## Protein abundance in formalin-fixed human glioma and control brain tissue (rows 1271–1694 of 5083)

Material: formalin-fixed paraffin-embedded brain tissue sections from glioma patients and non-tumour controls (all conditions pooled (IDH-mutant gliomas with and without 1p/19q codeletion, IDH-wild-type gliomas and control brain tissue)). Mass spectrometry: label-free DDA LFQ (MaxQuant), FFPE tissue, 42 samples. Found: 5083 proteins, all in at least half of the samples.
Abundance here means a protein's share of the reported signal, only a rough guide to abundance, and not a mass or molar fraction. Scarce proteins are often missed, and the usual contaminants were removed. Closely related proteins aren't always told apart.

gene	share (ppm)
ALYREF	110
GPD1L	110
CRK	110
ACOT13	110
FAM120A	110
PHYHIP	110
PRXL2A	110
HTT	110
TWF1	110
UFL1	110
AMER2	110
CAPG	110
S100A9	110
GAA	110
SCG2	110
ECI1	110
APOA4	110
ABI1	110
STX12	110
PLCD3	110
CAD	110
ME1	110
CEP170	110
OCIAD1	110
DNPEP	100
CDK5	100
PSPC1	100
PDHX	100
DYNC1LI1	100
FKBP3	100
DNAJB1	100
RPL28	100
RNPEP	100
ATP5ME	100
ARRB1	100
QARS1	100
HMGN2	100
ERP44	100
PTPRD	100
TMED10	100
ABR	100
TAF15	100
SMC1A	100
RPS12	100
CDC37	100
ITIH2	100
INF2	100
MGST3	100
CFL2	100
FN3KRP	100
PNPT1	100
DNAJC11	100
FUBP1	100
PCYT2	100
PSMD8	100
ARCN1	100
TFG	100
TKFC	100
GYS1	100
CASKIN1	100
G3BP2	100
FDPS	100
TBCA	100
AGRN	100
PIP5K1C	100
PLPBP	100
PSMD7	100
DOCK7	100
ITIH1	100
EPS15L1	100
OGT	100
ERH	100
HNRNPUL1	100
APEH	100
TXNDC5	100
BAG6	100
FAHD1	99
SNX27	99
WASF1	99
RAB3GAP2	99
ESYT2	99
SERPINB1	99
ELOC	99
HCFC1	98
GBE1	98
NDUFA8	98
PDGFRB	98
PIGN	98
PSMB4	98
CMBL	97
CDC42EP4	97
KCNAB2	97
TRA2B	97
DNAJB2	97
LARP1	97
SERPINH1	97
AK2	97
TPD52L2	97
UFM1	96
NDUFB4	96
SF3A1	96
HEBP1	96
NUDT21	95
SEC23A	95
PUF60	95
RDH11	95
MTCH1	95
UTRN	95
TMX1	95
GSTM1	95
STX7	95
ICAM5	95
PCDH1	95
RPH3A	94
ABCD3	94
SF3B2	94
SEC24C	94
SRSF2	94
IGKV3-20	94
OSBP	94
PRPF19	94
SNRPB/SNRPN	94
CPT1A	94
RPL34	93
BRK1	93
SYN3	93
UBXN6	93
MTX2	93
GUK1	93
CPNE5	93
SNRNP70	93
PRKRA	93
SYNGR1	93
SV2B	93
RPL29	93
TARDBP	93
RAB18	93
SLC44A1	92
TWF2	92
ACADM	92
PRCP	92
CDH13	92
ARPC5L	92
ARHGEF7	92
ERP29	91
RRBP1	91
CYRIA	91
BPNT1	91
ELAVL4	91
DUSP3	91
SH3BGRL3	91
PTGR2	91
ACTR1B	91
XPNPEP1	91
TTLL12	91
RANBP1	91
MYEF2	91
CORO7	91
NOP58	90
SLC44A2	90
TOP2B	90
NCEH1	90
AMPD2	90
MOGS	90
RAB35	90
GALK1	89
MTOR	89
CHMP4B	89
AK5	89
EIF5	89
SYNE1	89
CD99L2	89
ATXN10	89
PITRM1	89
VAC14	89
RPL24	89
TFAM	89
PRMT5	89
ACSL3	88
EIF4G2	88
ABHD14B	88
RYR2	88
SNX5	88
EIF3E	88
PREX1	88
ITSN1	88
SLC2A1	88
ARL3	87
UBQLN2	87
COPS5	87
SCN2A	87
UBE2L3	87
RPS24	87
PPP3CB	87
PPP5C	87
COASY	87
VPS4B	87
EIF3J	87
SUB1	86
DAAM2	86
PPFIA3	86
PLXNB2	86
U2AF2	86
AGO1	86
SRP14	86
ATG7	86
CLIC1	86
GSTK1	86
UBE2M	86
DBT	85
FAU	85
OPCML	85
ABCE1	85
HNMT	85
MFN2	85
PPP1R9B	85
COPS6	85
OSBPL1A	85
OGDHL	85
TUBA8	85
PPME1	84
HMOX2	84
SMC3	84
RAB5B	84
IGHG3	84
PICALM	84
RPS28	84
SFXN5	84
DDX19B/DDX19A	84
GC	84
PFAS	83
SLIRP	83
EXOC2	83
HINT2	83
WDR37	83
OGA	83
MPP2	83
HSPB6	83
FXYD6	83
NACA	83
XPOT	83
ADAR	83
CPE	83
ASRGL1	83
PACS1	83
RBBP7	83
SHTN1	83
PPT1	83
TIMM44	83
FYN	83
MAP2K2	83
NDUFA12	83
RAB1B	83
ACSS1	82
RHEB	82
ADK	82
RAB3D	82
FUBP3	82
ACOX1	82
ITGB1	82
SNTB1	82
PSMB7	81
MTSS2	81
ZYX	81
TUBB6	81
SNTA1	81
RPL32	81
C1QB	81
VPS45	81
SPAG9	81
ACP1	81
FBL	81
NDUFC2/NDUFC2-KCTD14	81
OXSR1	81
SNRPD3	81
CYB5B	81
KPNA4	81
NDUFS4	81
NF1	81
LIMCH1	80
FAM162A	80
HNRNPF	80
WDR47	80
WASHC5	80
AGK	80
SNRPA	80
TNPO3	80
NMT1	80
HMGB2	80
SPARCL1	80
SGIP1	79
SRSF4	79
WNK1	79
TGFBI	79
NDUFB5	79
PRKACB	79
VTN	78
SCRIB	78
NDUFA7	78
SCAMP1	78
NOMO2/NOMO3	78
BCR	78
ISOC2	78
SARNP	78
ARPC5	78
CNTNAP2	78
ACAD9	78
GPRC5B	78
SNX12	78
COL6A2	78
SYPL1	78
ELMO1	77
PLCG1	77
ATP2B3	77
PSMD5	77
PPP2R5E	77
RCN2	77
ATAT1	77
PLEKHB1	77
STXBP5	77
PAK1	77
DPP10	77
ILVBL	77
UBE2V1	77
CHD4	77
COX6B1	76
G3BP1	76
MAP2K4	76
MCCC1	76
TOM1	76
LNPK	76
TXNDC17	76
KIAA0513	76
RPA1	76
BZW1	76
VTA1	76
SLC2A3/SLC2A14	75
MADD	75
PRMT1	75
NRXN1	75
MSI2	75
ITIH4	75
CAPN5	75
HNRNPAB	75
PFKFB2	75
GRIA4	75
NUDT5	75
GRIPAP1	75
JPT1	75
BCKDHA	75
UBE2I	75
BCL2L13	75
ATP1B3	74
NPLOC4	74
SRRT	74
SERPING1	74
RHOB	74
NIT2	74
AHCYL2	74
NDUFS7	74
CAMK1D	74
MGLL	74
TBC1D24	74
NDUFAB1	73
IST1	73
PTGES2	73
MACROH2A2	73
NECAP1	73
RPLP1	73
CUL2	73
UBE2O	73
AHNAK2	73
MAP7D1	73
RBP1	73
BPGM	73
PLG	72
PRKCB	72
WDR44	72
PLCL1	72
NDUFA2	72
MMUT	72
TPD52	72
SRRM2	72
PSMB6	72
EMC1	72
GPX4	72
NDUFS8	71
PTGR1	71
H1-2	71
STK39	71
AGAP3	71
LIMA1	71
ISOC1	71
CDV3	71
AFAP1L2	71
PPP1CA	71
NIF3L1	71
SCP2	70
COL18A1	70
ETF1	70
NBEA	70
RABGGTA	70
DHRS7	70
LAMA5	70
SRP68	70
BROX	70
SH3GLB1	70
VPS26A	70
THRAP3	70
TRIM25	70
NDUFB11	69
SCFD1	69
RABEP1	69
RAB8B	69
SCD5	69
PGAM5	69
PPA2	69
VPS52	69
PFDN6	69
FMC1/LUC7L2	69
DHX30	69
PSMD4	69
DYNC1I1	69
RAB3GAP1	69